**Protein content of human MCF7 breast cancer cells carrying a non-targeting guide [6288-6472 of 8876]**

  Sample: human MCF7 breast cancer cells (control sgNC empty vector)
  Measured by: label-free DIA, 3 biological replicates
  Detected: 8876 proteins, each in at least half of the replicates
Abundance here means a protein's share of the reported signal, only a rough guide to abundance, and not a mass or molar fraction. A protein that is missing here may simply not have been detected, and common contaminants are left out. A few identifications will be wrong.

{"rank": 6288, "gene": "SMAD2", "accession": "Q15796", "protein": "Mothers against decapentaplegic homolog 2", "share (ppm)": 9.2}
{"rank": 6289, "gene": "E2F3", "accession": "O00716", "protein": "Transcription factor E2F3", "share (ppm)": 9.2}
{"rank": 6290, "gene": "TC2N", "accession": "Q8N9U0", "protein": "Tandem C2 domains nuclear protein", "share (ppm)": 9.2}
{"rank": 6291, "gene": "NXT2", "accession": "Q9NPJ8", "protein": "NTF2-related export protein 2", "share (ppm)": 9.2}
{"rank": 6292, "gene": "RFX3", "accession": "P48380", "protein": "Transcription factor RFX3", "share (ppm)": 9.2}
{"rank": 6293, "gene": "AMMECR1L", "accession": "Q6DCA0", "protein": "AMMECR1-like protein", "share (ppm)": 9.1}
{"rank": 6294, "gene": "SETD5", "accession": "Q9C0A6", "protein": "Histone-lysine N-methyltransferase SETD5", "share (ppm)": 9.1}
{"rank": 6295, "gene": "TMLHE", "accession": "Q9NVH6", "protein": "Trimethyllysine dioxygenase, mitochondrial", "share (ppm)": 9.1}
{"rank": 6296, "gene": "STXBP5", "accession": "Q5T5C0", "protein": "Syntaxin-binding protein 5", "share (ppm)": 9.1}
{"rank": 6297, "gene": "PPFIBP2", "accession": "Q8ND30", "protein": "Liprin-beta-2", "share (ppm)": 9.1}
{"rank": 6298, "gene": "B4DG06", "accession": "B4DG06", "protein": "cDNA FLJ61229, highly similar to RasGAP-activating-like protein 1", "share (ppm)": 9.1}
{"rank": 6299, "gene": "BCL2L11", "accession": "O43521", "protein": "Bcl-2-like protein 11", "share (ppm)": 9.1}
{"rank": 6300, "gene": "ACTR3B", "accession": "Q9P1U1", "protein": "Actin-related protein 3B", "share (ppm)": 9.1}
{"rank": 6301, "gene": "TLK1", "accession": "Q9UKI8", "protein": "Serine/threonine-protein kinase tousled-like 1", "share (ppm)": 9.1}
{"rank": 6302, "gene": "THAP12", "accession": "O43422", "protein": "52 kDa repressor of the inhibitor of the protein kinase", "share (ppm)": 9.1}
{"rank": 6303, "gene": "MAFK", "accession": "O60675", "protein": "Transcription factor MafK", "share (ppm)": 9.1}
{"rank": 6304, "gene": "RFXANK", "accession": "O14593", "protein": "DNA-binding protein RFXANK", "share (ppm)": 9.1}
{"rank": 6305, "gene": "TPRN", "accession": "Q4KMQ1", "protein": "Taperin", "share (ppm)": 9.1}
{"rank": 6306, "gene": "RLIG1", "accession": "Q8N999", "protein": "RNA ligase 1", "share (ppm)": 9.1}
{"rank": 6307, "gene": "TNK1", "accession": "Q13470", "protein": "Non-receptor tyrosine-protein kinase TNK1", "share (ppm)": 9.1}
{"rank": 6308, "gene": "DCTN5", "accession": "Q9BTE1", "protein": "Dynactin subunit 5", "share (ppm)": 9.1}
{"rank": 6309, "gene": "PIP4P1", "accession": "Q86T03", "protein": "Type 1 phosphatidylinositol 4,5-bisphosphate 4-phosphatase", "share (ppm)": 9.1}
{"rank": 6310, "gene": "CCDC85C", "accession": "A6NKD9", "protein": "Coiled-coil domain-containing protein 85C", "share (ppm)": 9.1}
{"rank": 6311, "gene": "DFFB", "accession": "O76075", "protein": "DNA fragmentation factor subunit beta", "share (ppm)": 9.1}
{"rank": 6312, "gene": "GNPTAB", "accession": "Q3T906", "protein": "N-acetylglucosamine-1-phosphotransferase subunits alpha/beta", "share (ppm)": 9.1}
{"rank": 6313, "gene": "POLR2M", "accession": "P0CAP2", "protein": "DNA-directed RNA polymerase II subunit GRINL1A", "share (ppm)": 9.1}
{"rank": 6314, "gene": "CLYBL", "accession": "Q8N0X4", "protein": "Citramalyl-CoA lyase, mitochondrial", "share (ppm)": 9.1}
{"rank": 6315, "gene": "ZNF746", "accession": "Q6NUN9", "protein": "Zinc finger protein 746", "share (ppm)": 9.1}
{"rank": 6316, "gene": "BARD1", "accession": "Q99728", "protein": "BRCA1-associated RING domain protein 1", "share (ppm)": 9.1}
{"rank": 6317, "gene": "LONRF2", "accession": "Q1L5Z9", "protein": "LON peptidase N-terminal domain and RING finger protein 2", "share (ppm)": 9.1}
{"rank": 6318, "gene": "FBXW11", "accession": "Q9UKB1", "protein": "F-box/WD repeat-containing protein 11", "share (ppm)": 9.1}
{"rank": 6319, "gene": "SRR", "accession": "Q9GZT4", "protein": "Serine racemase", "share (ppm)": 9.1}
{"rank": 6320, "gene": "TXNDC16", "accession": "Q9P2K2", "protein": "Thioredoxin domain-containing protein 16", "share (ppm)": 9.1}
{"rank": 6321, "gene": "EPHX2", "accession": "P34913", "protein": "Bifunctional epoxide hydrolase 2", "share (ppm)": 9.1}
{"rank": 6322, "gene": "DOLK", "accession": "Q9UPQ8", "protein": "Dolichol kinase", "share (ppm)": 9.1}
{"rank": 6323, "gene": "KIAA0513", "accession": "O60268", "protein": "Uncharacterized protein KIAA0513", "share (ppm)": 9}
{"rank": 6324, "gene": "DAPK3", "accession": "O43293", "protein": "Death-associated protein kinase 3", "share (ppm)": 9}
{"rank": 6325, "gene": "HOOK3", "accession": "Q86VS8", "protein": "Protein Hook homolog 3", "share (ppm)": 9}
{"rank": 6326, "gene": "DTX2", "accession": "Q86UW9", "protein": "Probable E3 ubiquitin-protein ligase DTX2", "share (ppm)": 9}
{"rank": 6327, "gene": "STX2", "accession": "P32856", "protein": "Syntaxin-2", "share (ppm)": 9}
{"rank": 6328, "gene": "LMBRD2", "accession": "Q68DH5", "protein": "G-protein coupled receptor-associated protein LMBRD2", "share (ppm)": 9}
{"rank": 6329, "gene": "IREB2", "accession": "P48200", "protein": "Iron-responsive element-binding protein 2", "share (ppm)": 9}
{"rank": 6330, "gene": "ELF3", "accession": "P78545", "protein": "ETS-related transcription factor Elf-3", "share (ppm)": 9}
{"rank": 6331, "gene": "SERPINB8", "accession": "P50452", "protein": "Serpin B8", "share (ppm)": 9}
{"rank": 6332, "gene": "CERCAM", "accession": "Q5T4B2", "protein": "Inactive glycosyltransferase 25 family member 3", "share (ppm)": 9}
{"rank": 6333, "gene": "BLTP3B", "accession": "A0JNW5", "protein": "Bridge-like lipid transfer protein family member 3B", "share (ppm)": 9}
{"rank": 6334, "gene": "CYTH2", "accession": "Q99418", "protein": "Cytohesin-2", "share (ppm)": 9}
{"rank": 6335, "gene": "ISG20", "accession": "Q96AZ6", "protein": "Interferon-stimulated gene 20 kDa protein", "share (ppm)": 9}
{"rank": 6336, "gene": "SPINDOC", "accession": "Q9BUA3", "protein": "Spindlin interactor and repressor of chromatin-binding protein", "share (ppm)": 9}
{"rank": 6337, "gene": "SDK1", "accession": "Q7Z5N4", "protein": "Protein sidekick-1", "share (ppm)": 9}
{"rank": 6338, "gene": "KMT2C", "accession": "Q8NEZ4", "protein": "Histone-lysine N-methyltransferase 2C", "share (ppm)": 9}
{"rank": 6339, "gene": "SYT1", "accession": "P21579", "protein": "Synaptotagmin-1", "share (ppm)": 9}
{"rank": 6340, "gene": "MAP3K7", "accession": "O43318", "protein": "Mitogen-activated protein kinase kinase kinase 7", "share (ppm)": 9}
{"rank": 6341, "gene": "FBXO4", "accession": "Q9UKT5", "protein": "F-box only protein 4", "share (ppm)": 9}
{"rank": 6342, "gene": "PPP1R9A", "accession": "Q9ULJ8", "protein": "Neurabin-1", "share (ppm)": 9}
{"rank": 6343, "gene": "SLC12A6", "accession": "Q9UHW9", "protein": "Solute carrier family 12 member 6", "share (ppm)": 9}
{"rank": 6344, "gene": "RAB8B", "accession": "Q92930", "protein": "Ras-related protein Rab-8B", "share (ppm)": 9}
{"rank": 6345, "gene": "VGLL4", "accession": "Q14135", "protein": "Transcription cofactor vestigial-like protein 4", "share (ppm)": 9}
{"rank": 6346, "gene": "COA8", "accession": "Q96IL0", "protein": "Cytochrome c oxidase assembly factor 8", "share (ppm)": 9}
{"rank": 6347, "gene": "MIGA2", "accession": "Q7L4E1", "protein": "Mitoguardin 2", "share (ppm)": 9}
{"rank": 6348, "gene": "RBM4B", "accession": "Q9BQ04", "protein": "RNA-binding protein 4B", "share (ppm)": 8.9}
{"rank": 6349, "gene": "ACP3", "accession": "P15309", "protein": "Prostatic acid phosphatase", "share (ppm)": 8.9}
{"rank": 6350, "gene": "ABCB4", "accession": "P21439", "protein": "Phosphatidylcholine translocator ABCB4", "share (ppm)": 8.9}
{"rank": 6351, "gene": "TBC1D8B", "accession": "Q0IIM8", "protein": "TBC1 domain family member 8B", "share (ppm)": 8.9}
{"rank": 6352, "gene": "HAUS8", "accession": "Q9BT25", "protein": "HAUS augmin-like complex subunit 8", "share (ppm)": 8.9}
{"rank": 6353, "gene": "Q86UW0", "accession": "Q86UW0", "protein": "Ovarian epithelial carcinoma-related protein", "share (ppm)": 8.9}
{"rank": 6354, "gene": "ZNF592", "accession": "Q92610", "protein": "Zinc finger protein 592", "share (ppm)": 8.9}
{"rank": 6355, "gene": "LAMTOR5", "accession": "O43504", "protein": "Ragulator complex protein LAMTOR5", "share (ppm)": 8.9}
{"rank": 6356, "gene": "MIEF1", "accession": "Q9NQG6", "protein": "Mitochondrial dynamics protein MIEF1", "share (ppm)": 8.9}
{"rank": 6357, "gene": "CEP97", "accession": "Q8IW35", "protein": "Centrosomal protein of 97 kDa", "share (ppm)": 8.9}
{"rank": 6358, "gene": "CYP1A1", "accession": "P04798", "protein": "Cytochrome P450 1A1", "share (ppm)": 8.9}
{"rank": 6359, "gene": "EHD2", "accession": "Q9NZN4", "protein": "EH domain-containing protein 2", "share (ppm)": 8.9}
{"rank": 6360, "gene": "NEURL4", "accession": "Q96JN8", "protein": "Neuralized-like protein 4", "share (ppm)": 8.9}
{"rank": 6361, "gene": "IFT70B", "accession": "Q8N4P2", "protein": "Intraflagellar transport protein 70B", "share (ppm)": 8.9}
{"rank": 6362, "gene": "VPS37B", "accession": "Q9H9H4", "protein": "Vacuolar protein sorting-associated protein 37B", "share (ppm)": 8.9}
{"rank": 6363, "gene": "ATXN1", "accession": "P54253", "protein": "Ataxin-1", "share (ppm)": 8.9}
{"rank": 6364, "gene": "FAM3A", "accession": "P98173", "protein": "Protein FAM3A", "share (ppm)": 8.9}
{"rank": 6365, "gene": "NKIRAS1", "accession": "Q9NYS0", "protein": "NF-kappa-B inhibitor-interacting Ras-like protein 1", "share (ppm)": 8.9}
{"rank": 6366, "gene": "ELAPOR2", "accession": "A8MWY0", "protein": "Endosome/lysosome-associated apoptosis and autophagy regulator family member 2", "share (ppm)": 8.9}
{"rank": 6367, "gene": "NOVA2", "accession": "Q9UNW9", "protein": "RNA-binding protein Nova-2", "share (ppm)": 8.9}
{"rank": 6368, "gene": "PAFAH2", "accession": "Q99487", "protein": "Platelet-activating factor acetylhydrolase 2, cytoplasmic", "share (ppm)": 8.8}
{"rank": 6369, "gene": "ATP2B2", "accession": "Q01814", "protein": "Plasma membrane calcium-transporting ATPase 2", "share (ppm)": 8.8}
{"rank": 6370, "gene": "MYL3", "accession": "P08590", "protein": "Myosin light chain 3", "share (ppm)": 8.8}
{"rank": 6371, "gene": "ADGRG1", "accession": "Q9Y653", "protein": "Adhesion G-protein coupled receptor G1", "share (ppm)": 8.8}
{"rank": 6372, "gene": "SLC25A16", "accession": "P16260", "protein": "Solute carrier family 25 member 16", "share (ppm)": 8.8}
{"rank": 6373, "gene": "GPSM1", "accession": "Q86YR5", "protein": "G-protein-signaling modulator 1", "share (ppm)": 8.8}
{"rank": 6374, "gene": "FAM83G", "accession": "A6ND36", "protein": "Protein FAM83G", "share (ppm)": 8.8}
{"rank": 6375, "gene": "SMAD5", "accession": "Q99717", "protein": "Mothers against decapentaplegic homolog 5", "share (ppm)": 8.8}
{"rank": 6376, "gene": "ABL1", "accession": "P00519", "protein": "Tyrosine-protein kinase ABL1", "share (ppm)": 8.8}
{"rank": 6377, "gene": "FHIP1B", "accession": "Q8N612", "protein": "FHF complex subunit HOOK-interacting protein 1B", "share (ppm)": 8.8}
{"rank": 6378, "gene": "TACC2", "accession": "O95359", "protein": "Transforming acidic coiled-coil-containing protein 2", "share (ppm)": 8.8}
{"rank": 6379, "gene": "SURF2", "accession": "Q15527", "protein": "Surfeit locus protein 2", "share (ppm)": 8.8}
{"rank": 6380, "gene": "NFIB", "accession": "O00712", "protein": "Nuclear factor 1 B-type", "share (ppm)": 8.8}
{"rank": 6381, "gene": "B3KW93", "accession": "B3KW93", "protein": "Sodium/potassium-transporting ATPase subunit alpha", "share (ppm)": 8.8}
{"rank": 6382, "gene": "PRMT9", "accession": "Q6P2P2", "protein": "Protein arginine N-methyltransferase 9", "share (ppm)": 8.8}
{"rank": 6383, "gene": "MED22", "accession": "Q15528", "protein": "Mediator of RNA polymerase II transcription subunit 22", "share (ppm)": 8.8}
{"rank": 6384, "gene": "ASB9", "accession": "Q96DX5", "protein": "Ankyrin repeat and SOCS box protein 9", "share (ppm)": 8.8}
{"rank": 6385, "gene": "ANKRD13A", "accession": "Q8IZ07", "protein": "Ankyrin repeat domain-containing protein 13A", "share (ppm)": 8.8}
{"rank": 6386, "gene": "METAP1D", "accession": "Q6UB28", "protein": "Methionine aminopeptidase 1D, mitochondrial", "share (ppm)": 8.8}
{"rank": 6387, "gene": "RAB19", "accession": "A4D1S5", "protein": "Ras-related protein Rab-19", "share (ppm)": 8.8}
{"rank": 6388, "gene": "POMGNT2", "accession": "Q8NAT1", "protein": "Protein O-linked-mannose beta-1,4-N-acetylglucosaminyltransferase 2", "share (ppm)": 8.8}
{"rank": 6389, "gene": "RARA", "accession": "P10276", "protein": "Retinoic acid receptor alpha", "share (ppm)": 8.8}
{"rank": 6390, "gene": "GNB5", "accession": "O14775", "protein": "Guanine nucleotide-binding protein subunit beta-5", "share (ppm)": 8.8}
{"rank": 6391, "gene": "ASXL2", "accession": "Q76L83", "protein": "Putative Polycomb group protein ASXL2", "share (ppm)": 8.8}
{"rank": 6392, "gene": "E2F6", "accession": "O75461", "protein": "Transcription factor E2F6", "share (ppm)": 8.8}
{"rank": 6393, "gene": "SENP2", "accession": "Q9HC62", "protein": "Sentrin-specific protease 2", "share (ppm)": 8.8}
{"rank": 6394, "gene": "NFIA", "accession": "Q12857", "protein": "Nuclear factor 1 A-type", "share (ppm)": 8.8}
{"rank": 6395, "gene": "NUBP1", "accession": "P53384", "protein": "Cytosolic Fe-S cluster assembly factor NUBP1", "share (ppm)": 8.8}
{"rank": 6396, "gene": "NEDD9", "accession": "Q14511", "protein": "Enhancer of filamentation 1", "share (ppm)": 8.8}
{"rank": 6397, "gene": "TMPPE", "accession": "Q6ZT21", "protein": "Transmembrane protein with metallophosphoesterase domain", "share (ppm)": 8.8}
{"rank": 6398, "gene": "C1orf226", "accession": "A1L170", "protein": "Uncharacterized protein C1orf226", "share (ppm)": 8.8}
{"rank": 6399, "gene": "PLEKHG3", "accession": "A1L390", "protein": "Pleckstrin homology domain-containing family G member 3", "share (ppm)": 8.8}
{"rank": 6400, "gene": "RPAP1", "accession": "Q9BWH6", "protein": "RNA polymerase II-associated protein 1", "share (ppm)": 8.7}
{"rank": 6401, "gene": "FLRT3", "accession": "Q9NZU0", "protein": "Leucine-rich repeat transmembrane protein FLRT3", "share (ppm)": 8.7}
{"rank": 6402, "gene": "RNASEH1", "accession": "O60930", "protein": "Ribonuclease H1", "share (ppm)": 8.7}
{"rank": 6403, "gene": "MRM2", "accession": "Q9UI43", "protein": "rRNA methyltransferase 2, mitochondrial", "share (ppm)": 8.7}
{"rank": 6404, "gene": "CPLX1", "accession": "O14810", "protein": "Complexin-1", "share (ppm)": 8.7}
{"rank": 6405, "gene": "CLCN2", "accession": "P51788", "protein": "Chloride channel protein 2", "share (ppm)": 8.7}
{"rank": 6406, "gene": "GATB", "accession": "O75879", "protein": "Glutamyl-tRNA(Gln) amidotransferase subunit B, mitochondrial", "share (ppm)": 8.7}
{"rank": 6407, "gene": "TOE1", "accession": "Q96GM8", "protein": "Target of EGR1 protein 1", "share (ppm)": 8.7}
{"rank": 6408, "gene": "IFT20", "accession": "Q8IY31", "protein": "Intraflagellar transport protein 20 homolog", "share (ppm)": 8.7}
{"rank": 6409, "gene": "MTCL1", "accession": "Q9Y4B5", "protein": "Microtubule cross-linking factor 1", "share (ppm)": 8.7}
{"rank": 6410, "gene": "C2CD4C", "accession": "Q8TF44", "protein": "C2 calcium-dependent domain-containing protein 4C", "share (ppm)": 8.7}
{"rank": 6411, "gene": "CEP350", "accession": "Q5VT06", "protein": "Centrosome-associated protein 350", "share (ppm)": 8.7}
{"rank": 6412, "gene": "CTH", "accession": "P32929", "protein": "Cystathionine gamma-lyase", "share (ppm)": 8.7}
{"rank": 6413, "gene": "PEG10", "accession": "Q86TG7", "protein": "Retrotransposon-derived protein PEG10", "share (ppm)": 8.7}
{"rank": 6414, "gene": "SSNA1", "accession": "O43805", "protein": "Microtubule nucleation factor SSNA1", "share (ppm)": 8.7}
{"rank": 6415, "gene": "PIP4K2B", "accession": "P78356", "protein": "Phosphatidylinositol 5-phosphate 4-kinase type-2 beta", "share (ppm)": 8.7}
{"rank": 6416, "gene": "SETMAR", "accession": "Q53H47", "protein": "Histone-lysine N-methyltransferase SETMAR", "share (ppm)": 8.7}
{"rank": 6417, "gene": "RPP21", "accession": "Q9H633", "protein": "Ribonuclease P protein subunit p21", "share (ppm)": 8.7}
{"rank": 6418, "gene": "CCDC85B", "accession": "Q15834", "protein": "Coiled-coil domain-containing protein 85B", "share (ppm)": 8.7}
{"rank": 6419, "gene": "NCAPH2", "accession": "Q6IBW4", "protein": "Condensin-2 complex subunit H2", "share (ppm)": 8.7}
{"rank": 6420, "gene": "KCTD20", "accession": "Q7Z5Y7", "protein": "BTB/POZ domain-containing protein KCTD20", "share (ppm)": 8.7}
{"rank": 6421, "gene": "MON1A", "accession": "Q86VX9", "protein": "Vacuolar fusion protein MON1 homolog A", "share (ppm)": 8.7}
{"rank": 6422, "gene": "YPEL5", "accession": "P62699", "protein": "Protein yippee-like 5", "share (ppm)": 8.7}
{"rank": 6423, "gene": "PGS1", "accession": "Q32NB8", "protein": "CDP-diacylglycerol--glycerol-3-phosphate 3-phosphatidyltransferase, mitochondrial", "share (ppm)": 8.7}
{"rank": 6424, "gene": "FAM185A", "accession": "Q8N0U4", "protein": "Protein FAM185A", "share (ppm)": 8.7}
{"rank": 6425, "gene": "EVL", "accession": "Q9UI08", "protein": "Ena/VASP-like protein", "share (ppm)": 8.7}
{"rank": 6426, "gene": "BICRA", "accession": "Q9NZM4", "protein": "BRD4-interacting chromatin-remodeling complex-associated protein", "share (ppm)": 8.7}
{"rank": 6427, "gene": "CDCA4", "accession": "Q9BXL8", "protein": "Cell division cycle-associated protein 4", "share (ppm)": 8.7}
{"rank": 6428, "gene": "TOP3A", "accession": "Q13472", "protein": "DNA topoisomerase 3-alpha", "share (ppm)": 8.7}
{"rank": 6429, "gene": "ZNF205", "accession": "O95201", "protein": "Transcriptional repressor RHIT", "share (ppm)": 8.7}
{"rank": 6430, "gene": "MLST8", "accession": "Q9BVC4", "protein": "Target of rapamycin complex subunit LST8", "share (ppm)": 8.7}
{"rank": 6431, "gene": "LPIN2", "accession": "Q92539", "protein": "Phosphatidate phosphatase LPIN2", "share (ppm)": 8.6}
{"rank": 6432, "gene": "RDH10", "accession": "Q8IZV5", "protein": "Retinol dehydrogenase 10", "share (ppm)": 8.6}
{"rank": 6433, "gene": "SCNM1", "accession": "Q9BWG6", "protein": "Sodium channel modifier 1", "share (ppm)": 8.6}
{"rank": 6434, "gene": "SKA3", "accession": "Q8IX90", "protein": "Spindle and kinetochore-associated protein 3", "share (ppm)": 8.6}
{"rank": 6435, "gene": "USP54", "accession": "Q70EL1", "protein": "Ubiquitin carboxyl-terminal hydrolase 54", "share (ppm)": 8.6}
{"rank": 6436, "gene": "UPK2", "accession": "O00526", "protein": "Uroplakin-2", "share (ppm)": 8.6}
{"rank": 6437, "gene": "PIKFYVE", "accession": "Q9Y2I7", "protein": "1-phosphatidylinositol 3-phosphate 5-kinase", "share (ppm)": 8.6}
{"rank": 6438, "gene": "ZNF16", "accession": "P17020", "protein": "Zinc finger protein 16", "share (ppm)": 8.6}
{"rank": 6439, "gene": "EOLA1/EOLA2", "accession": "Q8TE69", "protein": "Protein EOLA1", "share (ppm)": 8.6}
{"rank": 6440, "gene": "RTN4RL2", "accession": "Q86UN3", "protein": "Reticulon-4 receptor-like 2", "share (ppm)": 8.6}
{"rank": 6441, "gene": "KCTD2", "accession": "Q14681", "protein": "BTB/POZ domain-containing protein KCTD2", "share (ppm)": 8.6}
{"rank": 6442, "gene": "OSCP1", "accession": "Q8WVF1", "protein": "Protein OSCP1", "share (ppm)": 8.6}
{"rank": 6443, "gene": "MAP4K5", "accession": "Q9Y4K4", "protein": "Mitogen-activated protein kinase kinase kinase kinase 5", "share (ppm)": 8.5}
{"rank": 6444, "gene": "TMEM50B", "accession": "P56557", "protein": "Transmembrane protein 50B", "share (ppm)": 8.5}
{"rank": 6445, "gene": "SCAI", "accession": "Q8N9R8", "protein": "Protein SCAI", "share (ppm)": 8.5}
{"rank": 6446, "gene": "LARGE2", "accession": "Q8N3Y3", "protein": "Xylosyl- and glucuronyltransferase LARGE2", "share (ppm)": 8.5}
{"rank": 6447, "gene": "STXBP4", "accession": "Q6ZWJ1", "protein": "Syntaxin-binding protein 4", "share (ppm)": 8.5}
{"rank": 6448, "gene": "HSD11B2", "accession": "P80365", "protein": "11-beta-hydroxysteroid dehydrogenase type 2", "share (ppm)": 8.5}
{"rank": 6449, "gene": "PCDHB8", "accession": "Q9UN66", "protein": "Protocadherin beta-8", "share (ppm)": 8.5}
{"rank": 6450, "gene": "POLL", "accession": "Q9UGP5", "protein": "DNA polymerase lambda", "share (ppm)": 8.5}
{"rank": 6451, "gene": "POLE2", "accession": "P56282", "protein": "DNA polymerase epsilon subunit 2", "share (ppm)": 8.5}
{"rank": 6452, "gene": "FBXO42", "accession": "Q6P3S6", "protein": "F-box only protein 42", "share (ppm)": 8.5}
{"rank": 6453, "gene": "SLC25A46", "accession": "Q96AG3", "protein": "Mitochondrial outer membrane protein SLC25A46", "share (ppm)": 8.5}
{"rank": 6454, "gene": "RCAN1", "accession": "P53805", "protein": "Calcipressin-1", "share (ppm)": 8.5}
{"rank": 6455, "gene": "NKTR", "accession": "P30414", "protein": "NK-tumor recognition protein", "share (ppm)": 8.5}
{"rank": 6456, "gene": "IQCB1", "accession": "Q15051", "protein": "IQ calmodulin-binding motif-containing protein 1", "share (ppm)": 8.5}
{"rank": 6457, "gene": "SPHK1", "accession": "Q9NYA1", "protein": "Sphingosine kinase 1", "share (ppm)": 8.5}
{"rank": 6458, "gene": "ATP2C2", "accession": "O75185", "protein": "Calcium-transporting ATPase type 2C member 2", "share (ppm)": 8.5}
{"rank": 6459, "gene": "ATP9A", "accession": "O75110", "protein": "Probable phospholipid-transporting ATPase IIA", "share (ppm)": 8.5}
{"rank": 6460, "gene": "FAM171A2", "accession": "A8MVW0", "protein": "Protein FAM171A2", "share (ppm)": 8.5}
{"rank": 6461, "gene": "ARHGEF26", "accession": "Q96DR7", "protein": "Rho guanine nucleotide exchange factor 26", "share (ppm)": 8.5}
{"rank": 6462, "gene": "ZNF740", "accession": "Q8NDX6", "protein": "Zinc finger protein 740", "share (ppm)": 8.5}
{"rank": 6463, "gene": "KDM6B", "accession": "O15054", "protein": "Lysine-specific demethylase 6B", "share (ppm)": 8.5}
{"rank": 6464, "gene": "PTP4A2", "accession": "Q12974", "protein": "Protein tyrosine phosphatase type IVA 2", "share (ppm)": 8.5}
{"rank": 6465, "gene": "ANKRD39", "accession": "Q53RE8", "protein": "Ankyrin repeat domain-containing protein 39", "share (ppm)": 8.5}
{"rank": 6466, "gene": "RASSF7", "accession": "Q02833", "protein": "Ras association domain-containing protein 7", "share (ppm)": 8.5}
{"rank": 6467, "gene": "ASAP3", "accession": "Q8TDY4", "protein": "Arf-GAP with SH3 domain, ANK repeat and PH domain-containing protein 3", "share (ppm)": 8.4}
{"rank": 6468, "gene": "ZNF783", "accession": "Q6ZMS7", "protein": "Zinc finger protein 783", "share (ppm)": 8.4}
{"rank": 6469, "gene": "USP40", "accession": "Q9NVE5", "protein": "Ubiquitin carboxyl-terminal hydrolase 40", "share (ppm)": 8.4}
{"rank": 6470, "gene": "ZDHHC13", "accession": "Q8IUH4", "protein": "Palmitoyltransferase ZDHHC13", "share (ppm)": 8.4}
{"rank": 6471, "gene": "CCDC88C", "accession": "Q9P219", "protein": "Protein Daple", "share (ppm)": 8.4}
{"rank": 6472, "gene": "C6orf120", "accession": "Q7Z4R8", "protein": "UPF0669 protein C6orf120", "share (ppm)": 8.4}